== Mus musculus Cutc (Copper homeostasis protein cutC homolog) [Q9D8X1] ==

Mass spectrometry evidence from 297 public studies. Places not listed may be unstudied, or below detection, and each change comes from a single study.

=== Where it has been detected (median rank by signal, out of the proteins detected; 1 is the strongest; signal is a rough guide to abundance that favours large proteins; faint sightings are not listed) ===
* sperm | #660 of 4200 (3 studies, 450 to 950)
* round spermatids | #920 of 6100 (2 studies, 740 to 1100)
* nucleus pulposus | #790 of 4300 (1 study)
* mini-oocytes | #1200 of 6000 (1 study)
* marginal zone B cells | #1200 of 4900 (1 study)
* splenic marginal zone B cells | #1200 of 4900 (1 study)
* spleen B cells | #1400 of 5900 (2 studies, 1300 to 1600)
* cone photoreceptors | #620 of 1100 (1 study)
* cortex | #1700 of 6700 (1 study)
* tibialis anterior muscle | #1200 of 3000 (1 study)
* MII oocytes | #1600 of 5200 (2 studies, 1300 to 1800)
* late 2-cell embryo | #1600 of 5200 (2 studies)
* soleus muscle | #1600 of 4800 (5 studies, 750 to 1800)
* midbrain | #1600 of 5100 (1 study)
* Paneth cells (Mus musculus with Salmonella enterica) | #1600 of 4600 (1 study)
* oocytes and preimplantation embryos | #1200 of 2600 (1 study)
* late 1-cell embryo | #1700 of 5200 (2 studies, 1600 to 1800)
* rectus femoris muscle | #1200 of 2700 (1 study)
* activated B cells | #2100 of 7800 (2 studies, 1000 to 3200)
* gonadal adipose tissue | #2000 of 6400 (1 study)
* retina | #1600 of 4500 (12 studies, middle half 1500 to 2100)
* 8-cell embryo | #1600 of 3900 (2 studies, 1500 to 1600)
* forebrain excitatory neurons | #1700 of 4700 (1 study)
* subcutaneous adipose tissue | #2000 of 6200 (2 studies, 1200 to 2800)
* sublingual gland | #1600 of 3900 (1 study)
* full-grown oocytes | #1600 of 3800 (2 studies, 1500 to 1600)
* IMG microglial cells | #2300 of 7700 (2 studies, 1100 to 3500)
* neural retina | #2100 of 6200 (2 studies, 1300 to 2800)
* gonadal white adipocytes | #2300 of 7600 (1 study)
* kidney | #2000 of 5700 (19 studies, middle half 1800 to 2300)
* Paneth cells | #1800 of 4600 (1 study)
* glomeruli | #2700 of 9700 (1 study)
* spleen | #2300 of 6600 (11 studies, middle half 2000 to 2900)
* liver | #2000 of 5200 (69 studies, middle half 1500 to 2500)
* hepatocytes | #2300 of 6600 (3 studies, 1700 to 3000)
* large intestine | #2400 of 7300 (1 study)
* muscle-tendon junction | #1700 of 3400 (1 study)
* testis | #2100 of 5500 (8 studies, middle half 1500 to 2700)
* visceral adipose tissue | #2300 of 6300 (2 studies, 1400 to 3200)
* right atrium | #2100 of 5500 (2 studies, 1500 to 2800)
* spermatocytes | #2400 of 7000 (1 study)
* submandibular gland | #1800 of 3900 (1 study)
* cerebellum | #2400 of 6600 (3 studies, 2100 to 3100)
* left atrium | #2100 of 5300 (2 studies, 1500 to 2800)
* Hepa 1-6 cells | #2400 of 6100 (2 studies, 1900 to 2900)
* microglia | #2400 of 6100 (8 studies, middle half 1900 to 3600)
* blastocyst | #2000 of 4400 (3 studies, 2000 to 2900)
* dentate gyrus granule cell layer | #1900 of 3700 (1 study)
* B cells | #2600 of 6800 (2 studies, 1100 to 4000)
* 2-cell embryo | #1500 of 2200 (1 study)
* 1-cell embryo | #1600 of 2500 (1 study)
* right ventricle | #2300 of 4900 (3 studies, 1500 to 2900)
* glomerulus | #2600 of 6300 (3 studies, 2200 to 2900)
* alveolar type 2 cells | #2000 of 3700 (1 study)
* left ventricle | #2300 of 4800 (5 studies, 1100 to 3300)
* brown adipose tissue | #2200 of 4700 (7 studies, 1400 to 3200)
* gastrocnemius muscle | #2300 of 4700 (2 studies, 2000 to 2500)
* peritoneal mast cells | #2300 of 4700 (1 study)
* paw skin | #2800 of 6900 (2 studies)
* heart | #2300 of 4400 (17 studies, middle half 1900 to 2600)
* spleen T cells | #2000 of 3300 (1 study)
* peritoneal exudate cells | #2400 of 4700 (1 study)
* subcutaneous white adipose tissue | #2700 of 6100 (3 studies, 1800 to 3000)
* intestinal crypts | #2300 of 4100 (1 study)
* skeletal muscle | #2200 of 3800 (8 studies, middle half 1700 to 2600)
* adipose tissue | #2900 of 6500 (1 study)
* cerebrospinal fluid | #1900 of 2800 (1 study)
* brain endothelial cells | #2800 of 5500 (3 studies, 2000 to 2900)
* muscle | #2200 of 3500 (1 study)
* oocytes | #2200 of 3700 (3 studies, 2000 to 3000)
* kidney tubules | #2900 of 6100 (2 studies, 2800 to 3000)
* ovary | #3100 of 6900 (2 studies, 2500 to 3700)
* pancreatic islets | #2900 of 5900 (5 studies, 1100 to 4200)
* preMegE bone marrow progenitors | #2500 of 4200 (1 study)
* jejunum | #3400 of 7600 (2 studies, 2500 to 4300)
* peritoneal macrophages | #3200 of 6800 (1 study)
* small intestine | #3000 of 6000 (2 studies, 2700 to 3300)
* hippocampus | #2900 of 5500 (11 studies, middle half 2500 to 3400)
* heart left ventricle | #2700 of 4700 (2 studies, 2600 to 2900)
* striatum | #3200 of 6100 (4 studies, 1600 to 5200)
* splenic red pulp macrophages | #3200 of 6400 (1 study)
* small intestine epithelium | #2800 of 4900 (1 study)
* cerebral cortex | #3400 of 6800 (3 studies, 2700 to 3400)
* spermatogonia | #3500 of 7300 (1 study)
* lung | #3500 of 7000 (9 studies, middle half 3400 to 3900)
* epididymal white adipose tissue | #2900 of 4800 (3 studies, 2800 to 3100)
* muscle stem cells | #3300 of 5900 (2 studies, 1900 to 4600)
* liver-recruited macrophages | #2900 of 4600 (1 study)
* cultured microglia | #3600 of 7000 (1 study)
* stomach | #3800 of 7700 (3 studies, 3000 to 4100)
* bone marrow | #3800 of 7600 (2 studies, 2200 to 5400)
* immortalized bone marrow-derived macrophages | #2900 of 4400 (1 study)
* lung fibroblasts | #3700 of 7100 (1 study)
* CD8+ T cells | #3700 of 6700 (4 studies, 1900 to 4700)
* dentate gyrus | #3100 of 4700 (1 study)
* brain | #3800 of 6900 (13 studies, middle half 3200 to 4100)
* diaphragm | #3600 of 6100 (1 study)
* intestine | #3100 of 4500 (3 studies, 1500 to 3100)
* astrocytes | #3700 of 6200 (1 study)
* thymus | #4100 of 7900 (2 studies, 4000 to 4300)
* hypothalamus | #3700 of 6300 (3 studies, 3500 to 4000)
* prefrontal cortex | #3800 of 6300 (2 studies, 3700 to 3900)
* BV-2 cells | #4300 of 8100 (1 study)
* bone marrow-derived macrophages | #3800 of 6200 (3 studies, 1400 to 3900)
* AML cells | #3600 of 5600 (1 study)
* CD4+ T cells | #4100 of 7100 (5 studies, 2100 to 4400)
* kidney glomerulus | #4600 of 8800 (1 study)
* liver sinusoidal endothelial cells | #4100 of 6500 (1 study)
* pancreas | #4400 of 7400 (2 studies, 4200 to 4500)
* podocytes | #4400 of 7400 (1 study)
* forebrain | #4400 of 7600 (1 study)
* proximal colon | #3900 of 5900 (1 study)
* distal colon | #4000 of 6000 (1 study)
* colon epithelial cells | #4400 of 7300 (2 studies, 4100 to 4800)
* MH22a cells | #4100 of 6300 (1 study)
* blood myeloid cells | #4000 of 6000 (1 study)
* hepatoma cells | #4800 of 8600 (1 study)
* MutuDC cells | #4200 of 6400 (1 study)
* ileum | #4100 of 6100 (1 study)
* spinal cord macrophages | #4900 of 8400 (1 study)
* neuroblastoma tumor | #4800 of 8200 (2 studies, 3200 to 6400)
* colon | #5000 of 8800 (3 studies, 2100 to 5600)
* sciatic nerve | #4500 of 7200 (3 studies, 4400 to 4900)
* blood progenitor cells | #4900 of 8300 (1 study)
* thoracic aorta | #4800 of 7900 (1 study)
* B16-F10 cells | #4700 of 7400 (1 study)
* dorsal root ganglion | #5000 of 7900 (3 studies, 3600 to 5200)
* thalamus | #5400 of 8800 (1 study)
* spinal cord stem cell cultures | #5100 of 7700 (1 study)
* embryonic fibroblasts | #5600 of 8800 (1 study)

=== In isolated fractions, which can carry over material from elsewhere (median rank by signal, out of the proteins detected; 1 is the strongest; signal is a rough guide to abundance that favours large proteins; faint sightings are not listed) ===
* bone marrow, membranes | #1100 of 8500 (1 study)
* cerebral cortex, cytosol | #1200 of 8200 (1 study)
* hippocampus, cytosol | #1400 of 7800 (1 study)
* mesothelial cells, cytosol | #1200 of 4200 (1 study)
* heart left ventricle, soluble fraction | #1600 of 5500 (1 study)

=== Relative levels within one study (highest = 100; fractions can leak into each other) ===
* liver 100, kidney 95, brain 47
* microglia 100, cultured microglia 22, BV-2 cells 16
* liver 100, kidney 77, brain 40
* skeletal muscle 100, heart 97, subcutaneous white adipose tissue 78, spleen 73, down to lung 30
* paw skin 100, sciatic nerve 51, dorsal spinal cord 48, dorsal root ganglion 45
* cerebellum 100, frontal cortex 72, hippocampus 67, striatum 54, down to septum 44

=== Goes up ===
* primary B cells from mouse lymph nodes, activated in culture | rapamycin vs no rapamycin, both with anti-IgM + anti-CD40 + IL-4 | 2.4× (n=3)
* primary B cells from mouse lymph nodes | MYCi361 vs untreated, both activated | 1.5× (n=3)
* mouse Ba/F3 pro-B cells expressing JAK2 V617F | Ybx1 shRNA knockdown vs non-targeting shRNA | 1.6× (n=4)
* brain of C57BL/6J mice | 4 weeks vs 1 week of age | 2.5× (n=9)
* CD8 T cells from spleen of mice | Ant2 knockout vs wild type | quantified only in Ant2 knockout (n=5)
* gastrocnemius muscle of adult male mice | COX10 knockout vs wild type | 1.7× (n=3)
* hippocampus of adult mice | type 2 diabetes (DMSO vehicle) vs healthy control | 2.4× (n=4)
* hippocampus of 10-week-old male mice | CMTR1 conditional knockout (Emx1-Cre) vs wild type | 1.4× (n=4)
* mini-gut organoids grown from mouse Lgr5+ intestinal stem cells in Matrigel | differentiated enterocyte-like state (Wnt inhibition with IWP-2) vs crypt-like state (Wnt stimulation with CHIR99021) | 1.8× (n=3)
* mini-gut organoids grown in Matrigel from mouse Lgr5+ intestinal stem cells | differentiated (Wnt inhibition, IWP-2) vs crypt-like (Wnt stimulation, CHIR99021) | 1.8× (n=3)
* kidney of C57BL/6J mice | 4 weeks vs 1 week of age | 2.1× (n=10)
* liver of male C57BL/6 mice | NPLC0393 vs no NPLC0393, both with CCl4 | 1.5× (n=3)
* liver tissue of adult male C57BL/6N mice on a high-fat diet vs liver tissue of adult male C57BL/6N mice on a chow diet | high-fat diet vs chow diet, both vehicle-treated | 1.7× (n=3)
* CD11b-positive microglia isolated from cerebrum of mice | APP NL-G-F knock-in vs wild type, 12 months old | 1.6× (n=3)
* oocyte-like cells (mini-oocytes) induced in culture from mouse embryonic stem cells vs fully grown oocytes collected from ovaries of mice | 4F mini-oocytes (day 21) vs in vivo fully grown oocytes | 1.6× (n=3)
* spleen of C57BL/6J mice | 4 weeks vs 1 week of age | 2× (n=10)

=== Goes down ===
* primary B cells from mouse lymph nodes, activated in culture | LPS + IL-4 stimulation vs naive | 2.5× (n=3)
* primary B cells from mouse lymph nodes | activated vs naive | 2.3× (n=3)
* CD19+ B cells sorted from lymph nodes of adult C57BL/6 mice | LPS and IL-4 (24 h) vs naive | 2.2× (n=3)
* splenic CD23+ B cells from mice, purified and stimulated in vitro | TLR9 ligand added vs none, in wild-type B cells stimulated with anti-IgM and anti-CD40 | 1.5× (n=4)
* splenic CD23+ B cells from mice, purified and stimulated in vitro | TLR9 ligand added vs none, in Rock1 knockout B cells stimulated with anti-IgM and anti-CD40 | 1.3× (n=4)
* B cells purified from lymph nodes of adult C57BL/6 mice | anti-CD40 (40 h) vs naive | 2.3× (n=3)
* B cells purified from lymph nodes of adult C57BL/6 mice | anti-CD40 + IL-4 (40 h) vs naive | 6.5× (n=3)
* B cells purified from lymph nodes of adult C57BL/6 mice | anti-IgM (40 h) vs naive | 5.9× (n=3)
* B cells purified from lymph nodes of adult C57BL/6 mice | anti-IgM + anti-CD40 (40 h) vs naive | 7.5× (n=3); this study has 2 more such comparisons
* primary CD4+ T cells from mice transduced with an empty vector | CD3/CD28 activation for 48 h vs non-stimulated, empty vector | 1.7× (n=4)
* CD8+ T cells from wild-type mice | CD3/CD28 stimulation for 48 h vs not stimulated, Foxk1 knockout | 3.9× (n=4)
* EpCAM+ colonic epithelial cells sorted from distal colon of C57BL/6 mice | wild-type C. rodentium-attached cells (6 dpi) vs uninfected | 2.6× (n=3)
* EpCAM+ colonic epithelial cells sorted from distal colon of C57BL/6 mice | CRM12 C. rodentium-attached cells (6 dpi) vs uninfected | 2.5× (n=3)
* heart tissue of mice | heterozygous Chchd10 mutant knock-in vs wild type | 1.5× (n=4)
* inguinal white adipose tissue of adult male C57BL/6J mice | high-fat diet-induced obesity vs chow-fed control | 1.7× (n=5)
* liver of male C57BL/6 mice | CCl4 vs olive oil control | 1.6× (n=3)
* livers of adult female mice after 24 h fasting | hepatocyte Tsc1 knockout with RagA GTP vs wild type | 1.7× (n=4)
* cytoplasmic fraction of livers from 3-month-old C57BL/6 mice | hepatocyte-specific Atg7 knockout vs control | 2×
* cultured primary mouse mast cells | IL-4 and IL-33 vs untreated | 1.6× (n=4)
* oocytes isolated from mouse ovaries | postnatal day 5 vs day 2 | 1.9× (n=6)
* pancreatic islets of female mice | beta-cell Vps41 knockout vs floxed control | 2.9× (n=3)
* prostate tissue of mice | hormone pellet (8 weeks) vs untreated | 2.3× (n=7)
* right ventricle of adult mice | chronic hypoxia vs standard chow diet (normoxia) | 1.6× (n=4)

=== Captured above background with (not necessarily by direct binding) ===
* anti-HA pull-downs from immortalized mouse embryonic fibroblasts | LysoTag lysosome IP vs mock IP, VPS35 D620N | 16× (n=6)
* anti-human alpha-1 antitrypsin immunoprecipitates from livers of male C57BL/6J mice | anti-Z-AAT immunoprecipitation in PiZ mice vs in wild-type mice | 3.1× (n=4)

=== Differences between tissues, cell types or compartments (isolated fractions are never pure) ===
* Mus musculus | isolated brain endothelial cells vs full brain tissue | 3.6× higher (n=4)
* Mus musculus | dentate gyrus granule cells vs CA pyramidal cells | 4× higher (n=2)
* Mus musculus | kidney vs brain | 2× higher (n=2)
* Mus musculus | kidney vs brain | 1.9× higher (n=2)
* Mus musculus nuclear extract | kidney vs liver, ZT10 | 1.6× lower (n=3)
* heart tissue of mice | left atrium vs left ventricle | 1.8× higher (n=3)
* Mus musculus | liver vs brain | 2.1× higher (n=2)
* Mus musculus | liver vs brain | 2.5× higher (n=2)
* Mus musculus | podocytes vs endothelial cells | quantified only in podocyte (n=5)
* Mus musculus | preCFU-E vs preMegE, both wild type | 1.9× lower (n=3)
* Mus musculus | outer nuclear layer vs photoreceptor segments, in control mice | 5× higher (n=6)
* soleus muscle of mice, dissected into parts | tendon vs central muscle | 2.5× lower (n=4)
* soleus muscle of mice, dissected into parts | tendon vs muscle-tendon junction | 2.7× lower (n=4)